Title: Plasmodium falciparum PF3D7_1214900 (Uncharacterized protein)

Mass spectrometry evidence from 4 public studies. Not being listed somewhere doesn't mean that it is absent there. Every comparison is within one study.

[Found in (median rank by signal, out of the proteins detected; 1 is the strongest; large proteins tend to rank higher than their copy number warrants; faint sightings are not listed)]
• cultured cells; no. 1900 of 4200 (1 study)
• stage V gametocytes; no. 1400 of 2300 (1 study)
• asexual blood stage (Plasmodium falciparum with Homo sapiens); no. 3900 of 5900 (1 study)

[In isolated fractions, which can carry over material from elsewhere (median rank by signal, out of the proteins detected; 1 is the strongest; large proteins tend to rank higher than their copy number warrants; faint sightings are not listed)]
• gametocytes, 25-35% sucrose fraction; no. 350 of 1600 (1 study)
• gametocytes, 35-45% sucrose fraction; no. 440 of 1700 (1 study)